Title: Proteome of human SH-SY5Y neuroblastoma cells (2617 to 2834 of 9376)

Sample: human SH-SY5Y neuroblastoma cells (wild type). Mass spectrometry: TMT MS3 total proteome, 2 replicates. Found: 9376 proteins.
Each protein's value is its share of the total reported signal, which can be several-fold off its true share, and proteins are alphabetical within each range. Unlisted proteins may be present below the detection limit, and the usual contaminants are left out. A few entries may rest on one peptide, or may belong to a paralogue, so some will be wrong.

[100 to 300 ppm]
AARSD1, Alanyl-tRNA editing protein Aarsd1
ABR, Active breakpoint cluster region-related protein
ABTB3, Ankyrin repeat- and BTB/POZ domain-containing protein 3
ACOT13, Acyl-coenzyme A thioesterase 13
AKAP17A, A-kinase anchor protein 17A
ALDH3A2, Aldehyde dehydrogenase family 3 member A2
ANXA11, Annexin A11
ARL3, ADP-ribosylation factor-like protein 3
ARL8B, ADP-ribosylation factor-like protein 8B
ATAD2, ATPase family AAA domain-containing protein 2
ATP11C, Phospholipid-transporting ATPase IG
ATP6V1F, V-type proton ATPase subunit F
ATP6V1H, V-type proton ATPase subunit H
AUP1, Lipid droplet-regulating VLDL assembly factor AUP1
BCAT2, Branched-chain-amino-acid aminotransferase, mitochondrial
BDH2, Dehydrogenase/reductase SDR family member 6
BRCC3, Lys-63-specific deubiquitinase BRCC36
BSG, Basigin
C11orf54, Ester hydrolase C11orf54
C2orf49, Ashwin
CCDC86, Coiled-coil domain-containing protein 86
CDK7, Cyclin-dependent kinase 7
CFAP20, Cilia- and flagella-associated protein 20
CKS1B, Cyclin-dependent kinases regulatory subunit 1
CLUH, Clustered mitochondria protein homolog
CNOT10, CCR4-NOT transcription complex subunit 10
CPSF7, Cleavage and polyadenylation specificity factor subunit 7
CSNK1A1, Casein kinase I isoform alpha
CSNK1E, Casein kinase I isoform epsilon
CSTF2T, Cleavage stimulation factor subunit 2 tau variant
CYB5R4, Cytochrome b5 reductase 4
CYFIP1, Cytoplasmic FMR1-interacting protein 1
DCLK2, Serine/threonine-protein kinase DCLK2
DHFR, Dihydrofolate reductase
DHX37, Probable ATP-dependent RNA helicase DHX37
DMAP1, DNA methyltransferase 1-associated protein 1
DMXL2, DmX-like protein 2
DNAAF5, Dynein axonemal assembly factor 5
DNAJC3, DnaJ homolog subfamily C member 3
DNAJC5, DnaJ homolog subfamily C member 5
DSTN, Destrin
DUS3L, tRNA-dihydrouridine(47) synthase [NAD(P)(+)]-like
DVL2, Segment polarity protein dishevelled homolog DVL-2
DYNLL2, Dynein light chain 2, cytoplasmic
EIF1B, Eukaryotic translation initiation factor 1b
EMG1, Ribosomal RNA small subunit methyltransferase NEP1
EPB41L5, Band 4.1-like protein 5
ERCC2, General transcription and DNA repair factor IIH helicase subunit XPD
FAHD1, Oxaloacetate tautomerase FAHD1, mitochondrial
FAIM, Fas apoptotic inhibitory molecule 1
FAM3C, Protein FAM3C
FANCD2, Fanconi anemia group D2 protein
FBXL18, F-box/LRR-repeat protein 18
GALM, Galactose mutarotase
GFM2, Ribosome-releasing factor 2, mitochondrial
GLE1, mRNA export factor GLE1
GMPPB, Mannose-1-phosphate guanylyltransferase catalytic subunit beta
GNPNAT1, Glucosamine 6-phosphate N-acetyltransferase
HDHD5, Haloacid dehalogenase-like hydrolase domain-containing 5
HEXA, Beta-hexosaminidase subunit alpha
HINT2, Adenosine 5'-monophosphoramidase HINT2
IFIT5, Interferon-induced protein with tetratricopeptide repeats 5
IFT74, Intraflagellar transport protein 74 homolog
IKBKG, NF-kappa-B essential modulator
IMP4, U3 small nucleolar ribonucleoprotein protein IMP4
INTS1, Integrator complex subunit 1
ISL1, Insulin gene enhancer protein ISL-1
KAT7, Histone acetyltransferase KAT7
KAT8, Histone acetyltransferase KAT8
KATNA1, Katanin p60 ATPase-containing subunit A1
KIF2C, Kinesin-like protein KIF2C
LAMTOR3, Ragulator complex protein LAMTOR3
LARP4B, La-related protein 4B
LGALS3, Galectin-3
LLGL1, Lethal(2) giant larvae protein homolog 1
LSM14B, Protein LSM14 homolog B
LSM7, U6 snRNA-associated Sm-like protein LSm7
LUZP1, Leucine zipper protein 1
MAGED1, Melanoma-associated antigen D1
MAP2K4, Dual specificity mitogen-activated protein kinase kinase 4
MAPRE3, Microtubule-associated protein RP/EB family member 3
MCMBP, Mini-chromosome maintenance complex-binding protein
MED17, Mediator of RNA polymerase II transcription subunit 17
MEN1, Menin
METTL14, N(6)-adenosine-methyltransferase non-catalytic subunit METTL14
MEX3A, RNA-binding protein MEX3A
MIEN1, Migration and invasion enhancer 1
MIOS, GATOR2 complex protein MIOS
MMS19, MMS19 nucleotide excision repair protein homolog
MRPL19, Large ribosomal subunit protein bL19m
MRPL53, Large ribosomal subunit protein mL53
MRPS11, Small ribosomal subunit protein uS11m
MRPS28, Small ribosomal subunit protein bS1m
MTR, Methionine synthase
NAP1L1, Nucleosome assembly protein 1-like 1
NCOA5, Nuclear receptor coactivator 5
NDUFA10, NADH dehydrogenase [ubiquinone] 1 alpha subcomplex subunit 10, mitochondrial
NDUFB6, NADH dehydrogenase [ubiquinone] 1 beta subcomplex subunit 6
NDUFC2, NADH dehydrogenase [ubiquinone] 1 subunit C2
NDUFS5, NADH dehydrogenase [ubiquinone] iron-sulfur protein 5
NDUFS8, NADH dehydrogenase [ubiquinone] iron-sulfur protein 8, mitochondrial
NEBL, Nebulette
NGLY1, Peptide-N(4)-(N-acetyl-beta-glucosaminyl)asparagine amidase
NOC4L, Nucleolar complex protein 4 homolog
NOL3, Nucleolar protein 3
NOL7, U3 small nucleolar RNA-associated protein NOL7
NOP53, Ribosome biogenesis protein NOP53
NSA2, Ribosome biogenesis protein NSA2 homolog
NSD3, Histone-lysine N-methyltransferase NSD3
NUDT1, Oxidized purine nucleoside triphosphate hydrolase
ODR4, Protein odr-4 homolog
PACSIN2, Protein kinase C and casein kinase substrate in neurons protein 2
PCCB, Propionyl-CoA carboxylase beta chain, mitochondrial
PCMT1, Protein-L-isoaspartate(D-aspartate) O-methyltransferase
PDIA5, Protein disulfide-isomerase A5
PEX19, Peroxisomal biogenesis factor 19
PICK1, PRKCA-binding protein
PMM2, Phosphomannomutase 2
POLDIP2, Polymerase delta-interacting protein 2
POLR1B, DNA-directed RNA polymerase I subunit RPA2
PPCS, Phosphopantothenate--cysteine ligase
PPM1F, Protein phosphatase 1F
PRCP, Lysosomal Pro-X carboxypeptidase
PRKAA1, 5'-AMP-activated protein kinase catalytic subunit alpha-1
PRORP, Mitochondrial ribonuclease P catalytic subunit
PRPS2, Ribose-phosphate pyrophosphokinase 2
PTBP3, Polypyrimidine tract-binding protein 3
PTGR2, Prostaglandin reductase 2
PYM1, Partner of Y14 and mago
RAB2A, Ras-related protein Rab-2A
RASA2, Ras GTPase-activating protein 2
RFC2, Replication factor C subunit 2
RFC3, Replication factor C subunit 3
RRM2, Ribonucleoside-diphosphate reductase subunit M2
SCAF1, Splicing factor, arginine/serine-rich 19
SCAI, Protein SCAI
SCYL1, N-terminal kinase-like protein
SEH1L, Nucleoporin SEH1
SEZ6L2, Seizure 6-like protein 2
SIRT1, NAD-dependent protein deacetylase sirtuin-1
SLC3A2, Amino acid transporter heavy chain SLC3A2
SNRPC, U1 small nuclear ribonucleoprotein C
SPAST, Spastin
SPECC1L, Cytospin-A
SPTLC2, Serine palmitoyltransferase 2
SRSF9, Serine/arginine-rich splicing factor 9
STAT3, Signal transducer and activator of transcription 3
STT3B, Dolichyl-diphosphooligosaccharide--protein glycosyltransferase subunit STT3B
SV2A, Synaptic vesicle glycoprotein 2A
SYF2, Pre-mRNA-splicing factor SYF2
TAF6, Transcription initiation factor TFIID subunit 6
TBX3, T-box transcription factor TBX3
TELO2, Telomere length regulation protein TEL2 homolog
TGFBRAP1, Transforming growth factor-beta receptor-associated protein 1
THAP12, 52 kDa repressor of the inhibitor of the protein kinase
TIMM9, Mitochondrial import inner membrane translocase subunit Tim9
TLK1, Serine/threonine-protein kinase tousled-like 1
TMX4, Thioredoxin-related transmembrane protein 4
TRAF2, TNF receptor-associated factor 2
TRAPPC12, Trafficking protein particle complex subunit 12
TSC2, Tuberin
TXLNG, Gamma-taxilin
UACA, Uveal autoantigen with coiled-coil domains and ankyrin repeats
UBE2H, Ubiquitin-conjugating enzyme E2 H
UBE2K, Ubiquitin-conjugating enzyme E2 K
UBE4B, Ubiquitin conjugation factor E4 B
UBQLN1, Ubiquilin-1
UFC1, Ubiquitin-fold modifier-conjugating enzyme 1
URB1, Nucleolar pre-ribosomal-associated protein 1
USP36, Ubiquitin carboxyl-terminal hydrolase 36
UTP23, rRNA-processing protein UTP23 homolog
VPS11, Vacuolar protein sorting-associated protein 11 homolog
WASF1, Actin-binding protein WASF1
WDR37, WD repeat-containing protein 37
WFS1, Wolframin
WIPI2, WD repeat domain phosphoinositide-interacting protein 2
ZNF346, Zinc finger protein 346
ZNF598, E3 ubiquitin-protein ligase ZNF598
ZNF609, Zinc finger protein 609

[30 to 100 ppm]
AGO2, Protein argonaute-2
BCAT1, Branched-chain-amino-acid aminotransferase, cytosolic
CAPN5, Calpain-5
CCDC121, Coiled-coil domain-containing protein 121
CHCHD2, Coiled-coil-helix-coiled-coil-helix domain-containing protein 2
CNOT9, CCR4-NOT transcription complex subunit 9
CTBP1, C-terminal-binding protein 1
DERA, Deoxyribose-phosphate aldolase
DRG2, Developmentally-regulated GTP-binding protein 2
FN3K, Fructosamine-3-kinase
GABPA, GA-binding protein alpha chain
GET4, Golgi to ER traffic protein 4 homolog
GGA2, ADP-ribosylation factor-binding protein GGA2
GIT2, ARF GTPase-activating protein GIT2
IDI1, Isopentenyl-diphosphate Delta-isomerase 1
INTS6, Integrator complex subunit 6
IPO11, Importin-11
MLEC, Malectin
MRPL17, Large ribosomal subunit protein bL17m
MRPS23, Small ribosomal subunit protein mS23
MTCH2, Mitochondrial carrier homolog 2
MTIF2, Translation initiation factor IF-2, mitochondrial
NLE1, Notchless protein homolog 1
NOL10, Nucleolar protein 10
NOSIP, Nitric oxide synthase-interacting protein
NT5DC2, 5'-nucleotidase domain-containing protein 2
OSBPL1A, Oxysterol-binding protein-related protein 1
PDP1, [Pyruvate dehydrogenase [acetyl-transferring]]-phosphatase 1, mitochondrial
PIGT, GPI-anchor transamidase component PIGT
PRPS1, Ribose-phosphate pyrophosphokinase 1
RCOR1, REST corepressor 1
RPL37, Large ribosomal subunit protein eL37
RPS27, Small ribosomal subunit protein eS27
RSL24D1, Probable ribosome biogenesis protein RLP24
SBF1, Myotubularin-related protein 5
SH3BGRL3, SH3 domain-binding glutamic acid-rich-like protein 3
SRFBP1, Serum response factor-binding protein 1
UBE2C, Ubiquitin-conjugating enzyme E2 C
VPS35L, VPS35 endosomal protein-sorting factor-like